Homo sapiens SARS2, Serine--tRNA ligase, mitochondrial (entries 1 to 266 of 800)

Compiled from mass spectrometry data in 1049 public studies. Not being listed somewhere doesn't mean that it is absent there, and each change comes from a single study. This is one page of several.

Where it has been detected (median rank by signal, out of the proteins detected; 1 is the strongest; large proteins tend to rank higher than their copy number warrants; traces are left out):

germinal vesicle oocytes  rank 62 of 6000 (1 study)
2-cell embryo  rank 98 of 6100 (1 study)
SU.86.86 cells  rank 250 of 7900 (1 study)
A549-ACE2 cells (Homo sapiens with Severe acute respiratory syndrome-related coronavirus)  rank 240 of 5700 (1 study)
oocytes  rank 230 of 1900 (1 study)
Flp-In T-REx 293 cells  rank 630 of 8300 (1 study)
HEL cells  rank 520 of 5500 (1 study)
MD55A3 cells  rank 630 of 7700 (1 study)
transplanted colon organoids  rank 500 of 4700 (1 study)
UT-7 cells  rank 640 of 5900 (1 study)
HEL92.1.7 cells  rank 650 of 5800 (1 study)
PeTa cells  rank 520 of 3700 (1 study)
OVCAR-3 cells  rank 750 of 7300 (3 studies, 500 to 1500)
Hep3B2.1-7 cells  rank 750 of 6600 (1 study)
ME-1 cells  rank 710 of 5800 (1 study)
colon goblet cells  rank 780 of 6800 (1 study)
SW1710 cells  rank 500 of 2500 (1 study)
A549 cells (Homo sapiens with Human adenovirus C serotype 5)  rank 770 of 5600 (1 study)
KG-1a cells  rank 790 of 6000 (1 study)
MOLM-13 cells  rank 790 of 5800 (3 studies, 600 to 1800)
C3A cells  rank 600 of 3400 (1 study)
kidney tubules  rank 730 of 5000 (1 study)
SET-2 cells  rank 810 of 5900 (1 study)
prostate tumor orthograft (Homo sapiens with Mus musculus)  rank 580 of 3000 (1 study)
jejunal enterocytes  rank 840 of 6200 (1 study)
jejunal enteroids  rank 880 of 6700 (1 study)
EOL-1 cells  rank 830 of 5900 (1 study)
proximal tubular epithelial cells  rank 890 of 6400 (1 study)
SW1463 cells  rank 1000 of 8600 (1 study)
skin tumor  rank 920 of 6500 (1 study)
HBLAK cells  rank 560 of 2400 (1 study)
PEO1 cells  rank 930 of 6300 (1 study)
NIH:OVCAR-3 cells  rank 830 of 4900 (1 study)
memory T cells  rank 900 of 5500 (1 study)
SK-HEP-1 cells  rank 730 of 3600 (1 study)
T-REx-293 cells  rank 1000 of 7100 (2 studies, 980 to 1100)
LS180 cells  rank 1300 of 11000 (1 study)
blastocyst  rank 950 of 5800 (1 study)
mammary xenograft tumor (Homo sapiens with Mus musculus)  rank 1100 of 8100 (1 study)
Panc-1 cells  rank 930 of 5300 (9 studies, middle half 820 to 1000)
PLB-985 cells  rank 990 of 5900 (1 study)
iPSC-derived neural stem cells  rank 500 of 1500 (1 study)
RH36 cells  rank 840 of 4300 (1 study)
gastric cancer cell lines  rank 1100 of 7500 (1 study)
KG-1 cells  rank 1000 of 6000 (1 study)
differentiated neural progenitor cells  rank 1000 of 5900 (1 study)
VL-17A cells  rank 1000 of 6100 (1 study)
RS4;11 cells  rank 1000 of 5800 (1 study)
premotor cortex  rank 820 of 3700 (1 study)
H4 cells  rank 970 of 5100 (1 study)
RT-112 cells  rank 690 of 2600 (1 study)
WaGa cells (Homo sapiens with Merkel cell polyomavirus)  rank 890 of 4200 (1 study)
UPMD2 cells  rank 790 of 3200 (1 study)
jejunal mucosa  rank 1100 of 6400 (1 study)
CA1 region of hippocampus  rank 1000 of 5300 (1 study)
SK-MEL-28 cells  rank 1200 of 7000 (2 studies, 1100 to 1300)
Huh7 cells (Homo sapiens with MERS coronavirus)  rank 1200 of 6900 (1 study)
COR-L24 cells  rank 1300 of 8500 (1 study)
A549 cells (Homo sapiens with Simian adenovirus Y25 with Severe acute respiratory syndrome coronavirus 2)  rank 1200 of 6400 (1 study)
prefrontal cortex  rank 1400 of 8500 (1 study)
RD cells  rank 1300 of 7700 (2 studies, 930 to 1700)
naive T cells  rank 1100 of 5400 (1 study)
CaOV3 cells  rank 1100 of 5000 (1 study)
entorhinal cortex  rank 1000 of 4800 (1 study)
white matter  rank 1200 of 6900 (1 study)
kidney tubulointerstitium  rank 1300 of 6800 (1 study)
OCI-AML5 cells  rank 1200 of 5900 (1 study)
A549-hACE2 cells  rank 1200 of 6700 (1 study)
KURAMOCHI cells  rank 1100 of 5100 (1 study)
heart left ventricle  rank 1000 of 4300 (4 studies, 710 to 1300)
A549-hACE2 cells (Homo sapiens with Severe acute respiratory syndrome coronavirus 2)  rank 1300 of 6700 (1 study)
astrocytes  rank 1200 of 5600 (1 study)
leukemic stem/progenitor cells  rank 1400 of 7800 (1 study)
SK-BR-3 cells  rank 1000 of 4400 (2 studies, 770 to 1300)
LS174T cells  rank 1100 of 4700 (2 studies, 830 to 1300)
SKM-1 cells  rank 1200 of 6000 (1 study)
occipital artery  rank 1000 of 4200 (1 study)
perirhinal cortex  rank 1100 of 4900 (1 study)
1BR3-hTERT cells  rank 1400 of 7400 (1 study)
stem cell-derived cerebral organoids  rank 1200 of 5600 (1 study)
NCI-H929 cells  rank 1500 of 8500 (1 study)
AML cells  rank 1200 of 5800 (4 studies, 1100 to 1400)
TEX cells  rank 1400 of 6800 (1 study)
ML-2 cells  rank 1300 of 5800 (1 study)
induced pluripotent stem cells  rank 1400 of 7300 (17 studies, middle half 1200 to 1600)
Merkel cell carcinoma xenograft tumor (Homo sapiens with Mus musculus)  rank 1700 of 11000 (1 study)
Ewing sarcoma xenograft tumors (Homo sapiens with Mus musculus)  rank 1200 of 5600 (1 study)
mobilized peripheral blood CD34+ cells  rank 1500 of 8300 (1 study)
AML blasts  rank 1300 of 5800 (2 studies, 820 to 1700)
HEK293 Flp-In cells  rank 1600 of 8400 (1 study)
1321N1 cells  rank 1800 of 11000 (1 study)
NB1 cells  rank 1600 of 8300 (2 studies, 930 to 2200)
acute myeloid leukemia cells  rank 1100 of 4300 (1 study)
Huh7 cells  rank 1500 of 7300 (10 studies, middle half 1100 to 2500)
PL-21 cells  rank 1300 of 5700 (1 study)
parietal cortex  rank 1000 of 3700 (1 study)
OE19 cells  rank 980 of 3200 (1 study)
peripheral blood AML blasts  rank 1300 of 5500 (1 study)
left atrial appendage  rank 820 of 2200 (1 study)
myotubes  rank 1200 of 4800 (1 study)
HepAD38 cells  rank 1200 of 4400 (1 study)
MM6 cells  rank 1400 of 5900 (1 study)
1411H cells  rank 820 of 2100 (1 study)
SD-1 cells  rank 1400 of 5700 (1 study)
H1688 cells  rank 850 of 2200 (1 study)
MV4-11 cells  rank 1500 of 6700 (5 studies, 740 to 1700)
A549 cells  rank 1500 of 6300 (27 studies, middle half 1200 to 1800)
HL-60 cells  rank 1400 of 5700 (3 studies, 630 to 3700)
thyroid  rank 870 of 2200 (1 study)
iPSC-derived cardiac cells  rank 1500 of 6800 (1 study)
intestine  rank 950 of 2600 (1 study)
kidney cortex  rank 1300 of 4600 (2 studies, 1100 to 1500)
induced hepatocytes  rank 1400 of 5900 (1 study)
peripheral blood leukocytes  rank 1200 of 4100 (1 study)
frontal cortex  rank 1200 of 3900 (4 studies, 1100 to 1600)
UPMM3 cells  rank 1100 of 3200 (1 study)
pancreatic islets  rank 1400 of 5800 (2 studies, 1100 to 1800)
occipital cortex  rank 1200 of 3800 (1 study)
OV231 cells  rank 1600 of 7200 (1 study)
iPSC-derived neural cells  rank 1700 of 8300 (1 study)
A549 cells (Homo sapiens with Influenza A virus)  rank 1600 of 7100 (4 studies, 1400 to 2000)
MEG-01 cells  rank 1600 of 7300 (2 studies, 1500 to 1800)
KM12C cells  rank 1600 of 6800 (1 study)
H9 embryonic stem cells  rank 1300 of 4600 (1 study)
medulloblastoma  rank 1700 of 7700 (2 studies, 1200 to 2200)
SNU-C5 cells (Homo sapiens with Escherichia coli)  rank 1900 of 9100 (1 study)
LM3 cells  rank 1400 of 5300 (1 study)
NCM460 cells  rank 720 of 1300 (1 study)
kidney  rank 1200 of 3600 (6 studies, 260 to 2100)
iPSC-derived cardiomyocytes  rank 1500 of 6100 (6 studies, 970 to 1900)
cerebral cortex  rank 1400 of 5500 (5 studies, 1300 to 1800)
embryonic stem cells  rank 1600 of 7100 (6 studies, 930 to 2100)
temporal lobe  rank 1200 of 3800 (1 study)
prostate cancer organoids  rank 1700 of 7100 (1 study)
cancer cell lines  rank 1600 of 6900 (2 studies, 1100 to 2100)
JHOC-5 cells  rank 1600 of 6900 (2 studies, 520 to 2700)
cultured breast cell line  rank 1600 of 6900 (1 study)
HEK293 cells  rank 1500 of 6000 (44 studies, middle half 1100 to 2200)
A549-ACE2 cells (Homo sapiens with Severe acute respiratory syndrome coronavirus 2)  rank 1500 of 5400 (2 studies, 220 to 2700)
A549 cells (Homo sapiens with Influenza B virus)  rank 1400 of 5300 (1 study)
hippocampus  rank 1300 of 4200 (3 studies, 1200 to 1400)
N/TERT-1 keratinocytes  rank 1700 of 6900 (1 study)
colon organoids  rank 1500 of 5400 (2 studies, 720 to 2200)
AMO-1 cells  rank 1400 of 5300 (1 study)
Calu-3 cells  rank 1700 of 7400 (2 studies, 1500 to 2000)
SNU-C5 cells  rank 1800 of 8000 (1 study)
valve interstitial cells  rank 1700 of 7600 (1 study)
HT-29 cells  rank 1700 of 7100 (6 studies, 1100 to 2600)
NB4 cells  rank 1600 of 6000 (1 study)
A673 cells  rank 1600 of 5900 (2 studies, 1500 to 1600)
nasal mucosa  rank 1300 of 4000 (1 study)
colorectal cancer organoids  rank 1600 of 6300 (2 studies, 1500 to 1700)
SK-MEL-2 cells  rank 1600 of 6600 (1 study)
iPSC-derived neuronal cells  rank 1800 of 7600 (1 study)
Caco-2 cells  rank 1400 of 4900 (6 studies, 520 to 2700)
SIG-M5 cells  rank 1600 of 5800 (1 study)
induced neurons  rank 1700 of 6700 (4 studies, 910 to 2200)
neural stem cells  rank 1900 of 8400 (2 studies, 1300 to 2500)
UM-UC-3 cells  rank 1500 of 5200 (1 study)
A549-ACE2 cells  rank 1500 of 5400 (2 studies, 240 to 2800)
PSN1 cells  rank 2000 of 8900 (1 study)
CHLA-266 cells  rank 1100 of 2700 (1 study)
pericytes (Homo sapiens with Human immunodeficiency virus 1 with Severe acute respiratory syndrome coronavirus 2)  rank 1700 of 6500 (1 study)
HT-1080 cells  rank 1700 of 6600 (4 studies, 1300 to 2300)
HCCLM3 cells  rank 1600 of 5800 (1 study)
right ventricle myocardium  rank 1100 of 2600 (1 study)
cervical squamous cell carcinoma cells  rank 1700 of 6300 (1 study)
cardiac organoids  rank 1500 of 5200 (2 studies, 550 to 2500)
LS1034 cells  rank 1900 of 7900 (1 study)
Mono-Mac-6 cells  rank 1600 of 6000 (1 study)
naive pluripotent stem cells  rank 1400 of 4300 (1 study)
CD4+ T cells  rank 1900 of 7700 (2 studies, 1300 to 2400)
adrenal gland  rank 1800 of 6900 (2 studies, 1600 to 1900)
92-1 cells  rank 1100 of 2900 (1 study)
bladder cancer cell lines  rank 1500 of 4900 (1 study)
UPMM2 cells  rank 1200 of 3000 (1 study)
choroid plexus organoids  rank 1700 of 6300 (1 study)
Calu-3 cells (Homo sapiens with Severe acute respiratory syndrome coronavirus 2)  rank 1800 of 7400 (4 studies, 1500 to 2600)
temporal artery  rank 1400 of 4200 (1 study)
RD cells (Homo sapiens with Enterovirus A71)  rank 1100 of 2600 (1 study)
embryoid bodies  rank 1800 of 7200 (1 study)
HepG2 cells  rank 1600 of 5800 (21 studies, middle half 1200 to 2700)
SW480 cells  rank 1800 of 6700 (8 studies, middle half 1500 to 1900)
JJN-3 cells  rank 2000 of 8400 (1 study)
Huh7 cells (Homo sapiens with SARS coronavirus)  rank 1700 of 6500 (1 study)
exocrine pancreas  rank 1600 of 5800 (2 studies, 1600 to 1700)
MDA-MB-435 cells  rank 970 of 2000 (1 study)
pericytes (Homo sapiens with Severe acute respiratory syndrome coronavirus 2)  rank 1700 of 6500 (1 study)
liver spheroids  rank 1700 of 5900 (1 study)
peripheral blood leukemia cells  rank 1600 of 5600 (3 studies, 1400 to 1600)
left ventricle  rank 1500 of 5000 (5 studies, 1100 to 2400)
pancreas  rank 1500 of 4500 (5 studies, 1000 to 1600)
pericytes  rank 1800 of 6500 (1 study)
C-28/I2 cells  rank 1400 of 3800 (1 study)
iPSC-derived neural stem cells (Homo sapiens with Zika virus)  rank 850 of 1500 (1 study)
DAOY cells  rank 1700 of 5900 (2 studies, 1400 to 2000)
HCT116 cells  rank 1600 of 5400 (31 studies, middle half 1400 to 1900)
chronic lymphocytic leukemia cells  rank 1400 of 3800 (3 studies, 820 to 1400)
B cells  rank 1500 of 4400 (2 studies, 1200 to 1700)
ERα-CALUX cells  rank 1500 of 4700 (1 study)
Ramos cells  rank 1500 of 4500 (5 studies, 340 to 2700)
lentoid bodies  rank 2100 of 8700 (1 study)
A431 cells  rank 2000 of 7900 (3 studies, 1800 to 3700)
temporal cortex  rank 1600 of 4800 (2 studies, 1400 to 1700)
pancreatic duct-like organoids  rank 1600 of 5200 (2 studies, 1500 to 1700)
H1944 cells  rank 1200 of 2700 (1 study)
IMR-32 cells  rank 1300 of 3200 (1 study)
OCI-AML3 cells  rank 1600 of 5200 (2 studies, 990 to 2300)
RMG-1 cells  rank 1100 of 2500 (1 study)
SW620 cells  rank 1800 of 6500 (5 studies, 1400 to 3000)
granulosa cells  rank 1400 of 4000 (4 studies, 540 to 2100)
BT-20 cells  rank 1800 of 6000 (2 studies, 1400 to 2100)
breast tumor  rank 1600 of 4700 (4 studies, 620 to 2700)
substantia nigra  rank 1600 of 5000 (2 studies, 1200 to 2000)
VM-Cub-1 cells  rank 1100 of 2400 (1 study)
TT cells  rank 2100 of 8100 (1 study)
dentate gyrus  rank 1600 of 4900 (1 study)
diffuse intrinsic pontine glioma cells  rank 1200 of 2600 (1 study)
limbal epithelial stem cells  rank 1500 of 4100 (1 study)
sensorimotor cortex  rank 1300 of 3200 (1 study)
NCI-H838 cells  rank 1300 of 3100 (1 study)
SW480 and SW620 cells  rank 1400 of 3700 (1 study)
293T cells  rank 2000 of 7600 (1 study)
143B cells  rank 1600 of 4500 (1 study)
WM239A cells  rank 2000 of 7200 (1 study)
MUTZ-3 cells  rank 1500 of 4200 (1 study)
293T cells (Homo sapiens with Severe acute respiratory syndrome coronavirus 2)  rank 2100 of 7600 (1 study)
SKOV3-IP1 cells  rank 1900 of 6300 (1 study)
BT-474 cells  rank 1800 of 5800 (4 studies, 830 to 2200)
brain  rank 1700 of 4900 (4 studies, 930 to 1900)
triple-negative breast cancer cells  rank 1100 of 2300 (1 study)
CHP-212 cells  rank 1000 of 1900 (1 study)
type 2 skeletal muscle fibers  rank 1000 of 1900 (1 study)
pluripotent stem cells  rank 1800 of 5600 (1 study)
A549 cells (Homo sapiens with Severe acute respiratory syndrome coronavirus 2)  rank 1500 of 4100 (4 studies, 1100 to 1700)
placenta  rank 1100 of 2100 (2 studies)
medulloblastoma tumor  rank 2200 of 8300 (1 study)
iPSC-derived neural stem cells (Homo sapiens with Dengue virus)  rank 930 of 1500 (1 study)
CD4+CCR6+ T cells  rank 1700 of 5000 (1 study)
low-grade serous ovarian carcinoma cell lines  rank 1800 of 5500 (1 study)
craniopharyngioma  rank 1500 of 3600 (1 study)
Huh7 cells (Homo sapiens with Severe acute respiratory syndrome coronavirus 2)  rank 1900 of 5900 (2 studies, 1800 to 2000)
OECM-1 cells  rank 2000 of 6700 (1 study)
cerebellum  rank 1500 of 3700 (4 studies, 1400 to 2200)
liver metastasis  rank 2100 of 7000 (1 study)
CD34+ hematopoietic stem/progenitor cells  rank 2000 of 7000 (1 study)
interventricular septum  rank 1800 of 5400 (1 study)
peripheral blood mononuclear cells  rank 1900 of 6100 (4 studies, 700 to 2800)
myospheres  rank 1200 of 2500 (1 study)
iPS cells  rank 1400 of 3400 (5 studies, 760 to 1900)
middle temporal gyrus  rank 1400 of 3200 (1 study)
Patu-T cells  rank 1300 of 2800 (1 study)
KMS-34 cells  rank 1700 of 4700 (1 study)
KCNR cells  rank 2300 of 8700 (1 study)
iPSC-derived podocytes  rank 1500 of 3400 (1 study)
OCI-AML2 cells  rank 1800 of 5200 (2 studies, 1300 to 2300)
SaOS-2 cells  rank 2100 of 7000 (1 study)
monocytes  rank 1500 of 3400 (2 studies, 1300 to 1600)
cerebral organoids  rank 2000 of 6500 (6 studies, 1300 to 2800)
iPSC-derived endothelial cells  rank 2100 of 6700 (1 study)
retinal pigment epithelium  rank 2100 of 7100 (1 study)
skeletal muscle myotubes  rank 1500 of 3300 (1 study)
cardiac microtissue  rank 1500 of 3300 (1 study)
organotypic epidermis  rank 2100 of 6700 (1 study)
HPAC cells  rank 1700 of 4300 (2 studies, 1600 to 1800)
iPSC-derived astrocytes  rank 2100 of 6800 (4 studies, 1500 to 2700)